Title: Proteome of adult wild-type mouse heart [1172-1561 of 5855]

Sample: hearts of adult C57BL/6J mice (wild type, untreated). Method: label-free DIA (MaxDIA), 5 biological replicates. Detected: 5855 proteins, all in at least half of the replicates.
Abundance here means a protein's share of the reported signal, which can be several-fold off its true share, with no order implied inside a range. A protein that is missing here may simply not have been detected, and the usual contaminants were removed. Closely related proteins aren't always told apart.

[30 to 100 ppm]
• Aaas
• Abcc4
• Abcg2
• Abi3bp
• Aco1
• Acp6
• Actr2
• Actr3
• Acyp1
• Adsl
• Afdn
• Afg1l
• Agpat2
• Agps
• Ahcy
• Ahcyl2
• Ahnak2
• Ahsa1
• Alad
• Ank2
• Anp32b
• Anxa1
• Anxa11
• Ap1b1
• Ap3b1
• Apoe
• Appl1
• Arl6ip5
• Arpc2
• Asph
• Atad3a
• Atox1
• Atp2b1
• Atp6v1a
• B2m
• Bax
• Btf3
• C4b/C4a
• Cab39l
• Cacnb2
• Calu
• Cap2
• Capn7
• Cast
• Cdk9
• Cdv3
• Cfd
• Cfh
• Ckap5
• Clu
• Coa3
• Comt
• Cox16
• Cp
• Csnk2a1
• Csrp1
• Ctnnal1
• Ctu2
• Cyb5b
• Dctn1
• Ddx21
• Ddx39b
• Dhrs7c
• Dhx30
• Dnaja4
• Dnajb11
• Dnajb6
• Dnpep
• Dsg2
• Dynlt3
• Ecpas
• Eif2s2
• Eif3l
• Eprs1
• Espl1
• Ezr
• Fbn1
• Fbp2
• Fermt2
• Fnbp1
• Fundc2
• Gbe1
• Gbf1
• Ghitm
• Gpt
• Gpx1
• Gstm5
• Gstm7
• Hdac6
• Hdgf
• Hdlbp
• Hectd3
• Higd1a
• Hnrnpab
• Hnrnpl
• Hsd17b11
• Hsd17b4
• Hspb3
• Iba57
• Idua
• Ighg1
• Ighm
• Igkv3-7
• Inhca
• Ipo5
• Isoc2a
• Itga3
• Itga6
• Itih4
• Itsn1
• Klhl41
• Ktn1
• Lama4
• Lamtor1
• Larp1
• Lmod2
• Lzic
• Magohb/Magoh
• Man2b1
• Map7d1
• Mapre2
• Mapt
• Mblac2
• Mdp1
• Me1
• Mgrn1
• Mrpl15
• Mrpl45
• Mrpl51
• mt-Nd2
• Mtarc2
• Mtres1
• Mttp
• Myadm
• Mybbp1a
• Myh1
• Myh11
• Myo18a
• Myot
• Nbeal1
• Ndufaf3
• Ndufaf5
• Nedd4
• Nelfb
• Nherf2
• Nol3
• Nop9
• Nucb1
• Nudcd3
• Nup93
• Ogfr
• Otud7b
• Oxnad1
• Pabpc4
• Pacsin3
• Pank4
• Parvb
• Pdcd5
• Perm1
• Pfkp
• Phkg1
• Pi4ka
• Pitrm1
• Plekha2
• Plg
• Plin5
• Pmpcb
• Polr2b
• Ppid
• Ppp1r7
• Ppp2r2a
• Ppp6r2
• Prelp
• Psma3
• Psmb2
• Psmb3
• Psmb4
• Psmb5
• Psmb6
• Psmb7
• Psmc5
• Psmd1
• Psmd12
• Psmd13
• Psmd2
• Psmd3
• Psmd7
• Psmd8
• Psme2
• Psme4
• Rab14
• Rad23b
• Rala
• Rbbp9
• Rbpms
• Rdh13
• Rdx
• Ripor1
• Rpl23
• Rpl30
• Rpl38
• Rpn2
• Rps17
• Rps21
• Rraga/Rragb
• Rtn4
• Sacs
• Sar1a
• Sccpdh
• Scrn3
• Septin7
• Serpinb1a
• Serpinf2
• Sf3b3
• Sfpq
• Sgcb
• Sh3glb1
• Shank3
• Skic3
• Slc27a4
• Slc44a2
• Smarca5
• Smtn
• Snta1
• Snx6
• Speg
• Spryd4
• Sqor
• Srsf7
• Ssbp1
• Suox
• Tardbp
• Tcof1
• Tecr
• Tesc
• Thbs1
• Tmed10
• Tmem109
• Tmem177
• Tmem186
• Tmem38a
• Tmpo
• Tomm70
• Top1
• Tpd52l2
• Tpp2
• Trim55
• Trrap
• Uba3
• Ube2d2/Ube2d3
• Ube2k
• Ube3a
• Ufm1
• Unc45b
• Usp14
• Usp24
• Usp5
• Vac14
• Vldlr
• Ybx1
• Zeb1

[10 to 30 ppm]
• Abr
• Agk
• Agpat3
• Aimp1
• Akap9
• Amacr
• Apip
• Ascc1
• Bzw2
• Capn2
• Capns1
• Cd151
• Cep250
• Cisd2
• Clip2
• Cndp2
• Col6a6
• Cpn1
• Cpsf7
• Crip1
• Ctnnd1
• Dcaf1
• Ddah1
• Ddb1
• Ddx1
• Dmac2l
• Dnajc11
• Dtymk
• E0CYV9 (Uncharacterized protein C4orf54 homolog)
• Echdc2
• Edc4
• Eif1ax/Eif1a
• Eif4g2
• Eml1
• Fblim1
• Fus
• Get3
• Gk
• Golga4
• H1-5
• Hnrnpa0
• Hnrnpc
• Hnrnpm
• Htra2
• Igf2r
• Itga7
• Kars1
• Kng2
• Kyat1
• Lama5
• Lman2
• Lrp1
• Lrrfip2
• Marcks
• Meak7
• Med4
• Mff
• Mgll
• Mink1
• Mmab
• Mpv17
• Mrpl3
• Mtatp6
• Mtfr1l
• Mtx1
• Nasp
• Nedd8
• Nek9
• Nsf
• Nup205
• Palmd
• Pcbp2
• Pdcd6ip
• Pdk4
• Pdpr
• Pds5b
• Pklr
• Plin2
• Poglut1
• Ppbp
• Ppp1r13l
• Ppp1r21
• Prep
• Prkag1
• Psmc2
• Pter
• Ptgis
• Ptpn3
• Pygl
• Rab33b
• Ralb
• Rbm14
• Rbm3
• Rock2
• Rpl28
• Rps5
• Sars1
• Scarb2
• Serhl
• Sf3b2
• Sh3glb2
• Shmt2
• Slc12a4
• Sntb2
• Spg7
• Srrm2
• Stat1
• Stoml2
• Stt3a
• Supt16h
• Synm
• Tbc1d4
• Tbc1d7
• Thnsl2
• Thop1
• Tpm3-rs7
• Tppp3
• Ttc38
• Tubb1
• Twf2
• Txnl1
• Txnrd1
• Vamp2
• Vars2
• Vcam1
• Vps26a
• Vwa5a
• Washc5
• Wfs1